## cyb5r3.L – NADH-cytochrome b5 reductase, Xenopus laevis

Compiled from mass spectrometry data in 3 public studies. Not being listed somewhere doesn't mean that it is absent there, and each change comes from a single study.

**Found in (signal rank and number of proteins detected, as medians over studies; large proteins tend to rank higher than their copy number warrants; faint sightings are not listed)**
  animal cap blastomeres; #190 of 740 (1 study)
  oocytes; #1400 of 5100 (1 study)

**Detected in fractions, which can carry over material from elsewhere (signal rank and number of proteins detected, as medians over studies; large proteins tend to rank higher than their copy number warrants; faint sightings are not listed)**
  egg extract, sucrose gradient fraction; #230 of 2000 (1 study)